Title: Homo sapiens SRPX2 (Sushi repeat-containing protein SRPX2) [O60687]

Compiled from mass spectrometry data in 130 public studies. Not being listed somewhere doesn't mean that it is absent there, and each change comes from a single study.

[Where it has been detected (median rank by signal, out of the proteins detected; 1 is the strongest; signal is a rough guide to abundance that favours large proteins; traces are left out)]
- articular cartilage; #22 of 630 (3 studies, 16 to 38)
- outer annulus fibrosus; #45 of 1500 (1 study)
- inner annulus fibrosus; #55 of 970 (1 study)
- articular cartilage middle zone; #25 of 110 (1 study)
- NP/inner annulus fibrosus; #77 of 990 (1 study)
- articular cartilage deep zone; #25 of 99 (1 study)
- articular cartilage superficial zone; #31 of 120 (1 study)
- annulus fibrosus; #29 of 100 (1 study)
- nucleus pulposus; #66 of 450 (2 studies, 43 to 90)
- cartilage; #120 of 620 (1 study)
- palmar fascia; #64 of 160 (1 study)
- arterial media; #140 of 670 (1 study)
- intervertebral disc; #180 of 750 (2 studies, 36 to 330)
- cartilage chondrocytes; #520 of 3100 (1 study)
- 3D bone model; #590 of 3300 (1 study)
- lentoid bodies; #1200 of 8700 (1 study)
- myospheres; #630 of 2500 (1 study)
- carotid atherosclerotic plaque; #940 of 4400 (1 study)
- epiretinal membrane; #540 of 1200 (1 study)
- cardiac organoids; #1200 of 5200 (2 studies)
- aortic valve; #1100 of 3800 (1 study)
- mitral valve; #830 of 1900 (2 studies, 420 to 1200)
- pancreatic tumor stroma; #860 of 1900 (1 study)
- prostate cancer organoids; #1700 of 7100 (1 study)
- midbrain organoids; #1600 of 6300 (1 study)
- muscle-tendon tissue; #1300 of 3000 (1 study)
- blood outgrowth endothelial cells; #2100 of 8300 (1 study)
- meninges; #1400 of 3100 (1 study)
- iPSC-derived astrocytes; #2100 of 6900 (2 studies, 750 to 3400)
- thoracic aorta; #2100 of 6800 (1 study)
- articular chondrocytes; #2200 of 7200 (1 study)
- breast; #1600 of 3600 (4 studies, 540 to 2600)
- iPSC-derived cardioids; #1800 of 4600 (1 study)
- trigeminal ganglion; #1400 of 2300 (1 study)
- liver metastasis; #2400 of 7000 (1 study)
- iPSC-derived endothelial cells; #2400 of 6700 (1 study)
- olfactory mucosa; #1700 of 3300 (1 study)
- endothelial colony forming cells; #2700 of 8300 (1 study)
- pancreatic tumor; #2800 of 8200 (2 studies, 2800 to 2900)
- left ventricle myocardium; #1800 of 2800 (1 study)
- choroid plexus organoids; #2700 of 6300 (1 study)
- cardiac microtissues; #1900 of 2800 (1 study)
- bile duct; #2500 of 4600 (1 study)
- pancreatic stroma; #2700 of 5300 (1 study)
- foreskin fibroblasts; #2600 of 4800 (1 study)
- astrocytes; #2900 of 5600 (1 study)
- synovial membrane; #3200 of 7000 (1 study)
- subcutaneous adipose tissue; #2700 of 4800 (2 studies, 2200 to 3100)
- metastatic pancreatic ductal adenocarcinoma tumor; #3200 of 7000 (1 study)
- astrocytes (Homo sapiens with Severe acute respiratory syndrome coronavirus 2); #3000 of 5600 (1 study)
- cultured adipocytes; #3200 of 6000 (1 study)
- epidermis of skin equivalent; #2500 of 3700 (1 study)
- skin; #3100 of 5400 (1 study)
- astrocytes (Homo sapiens with Human immunodeficiency virus 1 with Severe acute respiratory syndrome coronavirus 2); #3200 of 5600 (1 study)
- valve interstitial cells; #3800 of 7600 (1 study)
- breast tumor; #2900 of 4500 (2 studies, 1200 to 4700)
- lung; #4400 of 9800 (2 studies)
- liver; #3000 of 4600 (1 study)
- HUVEC; #4000 of 7500 (4 studies, 3100 to 5200)
- skull bone marrow; #3000 of 4300 (1 study)
- iPSC-derived neurons; #3700 of 6600 (1 study)
- pleura; #3500 of 5500 (1 study)
- granulosa cells; #3500 of 5700 (1 study)
- liver endothelial cells; #4300 of 8400 (1 study)
- mesenchymal stem cells; #4000 of 6800 (1 study)
- ovarian tumor; #3900 of 6400 (1 study)
- placenta barrier model; #4300 of 7000 (1 study)
- DKFZ-BT66 cells; #3900 of 5700 (1 study)
- pancreas; #4100 of 6400 (2 studies, 4000 to 4200)
- head and neck squamous cell carcinoma tumor; #5000 of 9200 (1 study)
- H441 cells; #4600 of 7700 (2 studies, 4200 to 5000)
- lung endothelial cells; #4800 of 8500 (1 study)
- cardiac endothelial cells; #4900 of 8400 (1 study)
- aortic endothelial cells; #5000 of 8600 (1 study)
- brain endothelial cells; #5000 of 8500 (1 study)
- urothelial cells (Homo sapiens with BK polyomavirus); #4700 of 7500 (1 study)
- urothelial cells; #4800 of 7500 (1 study)
- fibroblasts; #4700 of 6800 (1 study)
- Merkel cell carcinoma xenograft tumor (Homo sapiens with Mus musculus); #6300 of 11000 (1 study)
- colorectal tumor; #6800 of 10000 (1 study)

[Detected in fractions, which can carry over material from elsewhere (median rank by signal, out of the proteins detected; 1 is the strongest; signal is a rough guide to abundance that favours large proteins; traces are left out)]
- H1975 cells, culture medium; #93 of 640 (1 study)
- pancreatic stellate cells, culture medium; #140 of 1100 (1 study)
- AsPC-1 cells, culture medium; #150 of 1300 (1 study)
- palmar fascia, decellularized extracellular matrix; #90 of 430 (1 study)
- ASC52telo cells, extracellular vesicles; #270 of 3700 (1 study)
- mesenchymal stromal cells, extracellular vesicles; #220 of 2200 (1 study)
- brain microvascular endothelial cells, extracellular vesicles; #190 of 1500 (1 study)
- BxPC-3 cells, culture medium; #240 of 2600 (1 study)
- HCC4006 cells, culture medium; #140 of 850 (1 study)
- cardiac progenitor cells, extracellular vesicles; #180 of 1100 (1 study)
- fibroblasts, culture medium; #210 of 1300 (1 study)
- iPSC-derived cardiac fibroblast matrix, decellularized extracellular matrix; #450 of 5700 (1 study)
- amniotic mesenchymal stem cells, culture medium; #190 of 970 (1 study)
- articular cartilage explants, culture medium; #140 of 460 (1 study)
- H3255 cells, culture medium; #190 of 840 (1 study)
- HCC4011 cells, culture medium; #230 of 850 (1 study)
- DiFi cells, extracellular nanoparticles; #290 of 1300 (1 study)
- bone marrow mesenchymal stromal cells, culture medium; #390 of 1900 (1 study)
- HUVEC, culture medium; #490 of 3100 (1 study)
- myotubes, culture medium; #440 of 2500 (1 study)
- aorta, anion exchange late peak; #310 of 1200 (1 study)
- SK-OV-3 cells, extracellular vesicles; #350 of 1200 (1 study)
- HS-5 cells, culture medium; #460 of 1900 (1 study)
- stem cells from human exfoliated deciduous teeth, culture medium; #510 of 2100 (1 study)
- iPSC-derived astrocytes, culture medium; #730 of 3100 (1 study)
- dental pulp stem cells, culture medium; #660 of 2300 (1 study)
- cancer-associated fibroblasts, culture medium; #890 of 4100 (1 study)
- engineered vascular tissue, ECM-enriched extract (guanidine); #1500 of 7800 (1 study)
- bronchial epithelial cells, mucus; #1100 of 4000 (1 study)
- LS1034 cells, culture medium; #1600 of 5700 (1 study)

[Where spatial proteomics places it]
- nucleus (UniProt gives secreted and cytoplasm); NCI-H1568 cells

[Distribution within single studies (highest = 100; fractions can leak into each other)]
- cancer-associated fibroblasts culture medium 100, lung cancer cell lines culture medium 57, colorectal cancer cell lines culture medium 47, pancreatic cancer cell lines culture medium 47
- NCI-H1975 cells culture medium 100, NCI-H1437 cells culture medium 85, NCI-H23 cells culture medium 3
- fractions of aorta: anion exchange late peak 100, anion exchange early peak 9, whole extract 3
- fractions of aorta: anion exchange late peak 100, heparin cation exchange peak 22, whole extract 11

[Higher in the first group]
- osteogenic induction for 14 days vs growth medium (day 0), mock control cells, in human ASC/TERT1 adipose-derived mesenchymal stem cells carrying an empty vector: 8× (n=3)
- osteogenic induction for 14 days vs growth medium (day 0), control shRNA cells, in human ASC/TERT1 adipose-derived mesenchymal stem cells carrying a control shRNA vector: 2.6× (n=3)
- hESC-macrophage engraftment vs no macrophages, day 14, in engineered cardiac microtissues from human embryonic stem cell-derived cardiomyocytes and fibroblasts: 1.9× (n=9)
- microsatellite stable colorectal cancer vs healthy colon, in newly synthesized secreted proteins in culture medium of patient-derived colon organoids: 27× (n=3)
- differentiated glioma cells vs glioma stem-like cells, in conditioned medium of patient-derived human glioblastoma cell lines MGG4, MGG6 and MGG8: 78× (n=3)
- elesclomol with CuCl2 vs vehicle (DMSO), in human HT-1080 fibrosarcoma cells: 2.9× (n=3)
- RSL3 vs vehicle (DMSO), in human HT-1080 fibrosarcoma cells: 2.5× (n=3)
- Inflachromene (5 days) vs untreated, in proliferative early-passage human IMR90 lung fibroblasts: quantified only in Inflachromene (n=3)
- serum starvation (0.01% FBS, 1 day) vs complete medium, in proliferative early-passage human IMR90 lung fibroblasts: quantified only in Starvation (n=3)
- pro-fibrotic conditions (no bFGF, higher seeding density) vs control (bFGF), in decellularized extracellular matrix deposited by iPSC-derived cardiac fibroblasts: 2.8× (n=3)
- day 17 of differentiation vs day 0, in human induced pluripotent stem cells differentiated into keratinocytes in culture: 1.9× (n=5)
- TGF-β1 vs untreated, in conditioned medium of human LX-2 hepatic stellate cell line: 1.8× (n=4)
- palbociclib (7 days) vs DMSO, in serum-free culture medium of human MDA-MB-231 breast cancer cells: 1.4× (n=3)
- TGFb1 (20 ng/ml, 5 h) vs untreated, both with control siRNA, in conditioned medium of immortalized Duchenne muscular dystrophy human myotubes: 1.9× (n=3)
- PDGFB vs DMSO, in conditioned medium of human pancreatic stellate cells: 1.9× (n=3)
- compound T (48 h) vs DMSO, in human PC3 cells: quantified only in PC3 T (n=3)
- IL-1β priming vs unprimed, in conditioned medium of placenta-derived mesenchymal stromal cells from human donors: 1.9× (n=3)
- 10 µM TBBPA vs DMSO (8 days), in in vitro differentiated human SGBS adipocytes: 3.7× (n=4)
- 10 µM TCBPA vs DMSO (8 days), in in vitro differentiated human SGBS adipocytes: 2.4× (n=4)

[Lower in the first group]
- gefitinib (48 h) vs untreated, both with control siRNA, in human A431 epidermoid carcinoma cells: 1.4× (n=3)
- CHIR99021 plus IFN-gamma vs untreated, in concentrated conditioned medium of human bone marrow-derived multipotent stromal cells cultured in serum-free medium: 1.6× (n=4)
- wild-type anastellin (30 µM, 24 h) vs untreated, in conditioned basal media from primary human coronary artery smooth muscle cells: quantified only in control (n=3)
- L37AY40A mutant anastellin (30 µM, 24 h) vs untreated, in conditioned basal media from primary human coronary artery smooth muscle cells: quantified only in control (n=3)
- STM METTL3 inhibitor vs DMSO, in secreted proteins in conditioned medium of cultured human cells: 2.1× (n=4)
- 3D bioreactor vs 2D plate culture, exomeres, in conditioned medium of human DiFi colorectal cancer cells: 18× (n=3)
- 3D bioreactor vs 2D plate culture, supermeres, in conditioned medium of human DiFi colorectal cancer cells: 8× (n=3)
- gefitinib-resistant HCC827/GR vs parental HCC827, in human HCC827 lung adenocarcinoma cells: quantified only in HCC827 parental (n=3)
- follistatin vs untreated, in human embryonic stem cell-derived skeletal muscle myotubes (GENEA016 line) differentiated in culture: 1.6× (n=3)
- passage 0 vs day 17 of differentiation, in human induced pluripotent stem cells differentiated into keratinocytes in culture: 1.5× (n=5)

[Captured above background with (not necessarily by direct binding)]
- guanidine-extracted ECM-enriched fraction vs tissue lysis buffer soluble fraction, in engineered vascular tissues (fibrin-based 3D hydrogels) from primary human aortic smooth muscle cells, deglycosylated: 6.6× (n=7)
- Ac4GalNAz-labelled pull-down vs vehicle (DMSO) pull-down, in streptavidin pull-downs of newly synthesized extracellular matrix proteins from human NCI-H358 lung carcinoma cell tumoroids: 3.1× (n=4)

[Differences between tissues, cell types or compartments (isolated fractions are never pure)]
- anion exchange late peak vs protein extract, in guanidine-HCl extracts of thoracic aortic aneurysm tissue from patients: 8.4× higher (n=4)
- anion exchange late peak vs early peak, in guanidine-HCl extracts of thoracic aortic aneurysm tissue from patients: 11× higher (n=3)
- CAF secretome vs colorectal cancer cell secretome, in Homo sapiens culture medium: 1.7× higher (n=9)
- P1 subpopulation vs unfractionated bulk sEVs, in Homo sapiens cardiac progenitor cells extracellular vesicles: 3× lower (n=4)
- P3 subpopulation vs unfractionated bulk sEVs, in Homo sapiens cardiac progenitor cells extracellular vesicles: 1.9× higher (n=4)
- P1 vs P2 subpopulation, in small extracellular vesicles from human cardiac progenitor cell cultures, SEC-separated: 2.9× lower (n=4)
- P3 vs P2 subpopulation, in small extracellular vesicles from human cardiac progenitor cell cultures, SEC-separated: 1.9× higher (n=4)
- extracellular vesicle fraction vs soluble factor fraction, in serum-free conditioned medium of human MRC5 lung fibroblasts: 5.4× lower (n=5)
- stroma vs tumor epithelium, in Homo sapiens: 10× higher (n=15)
- subacromial bursa vs supraspinatus tendon, in Homo sapiens: 2.1× lower (n=7)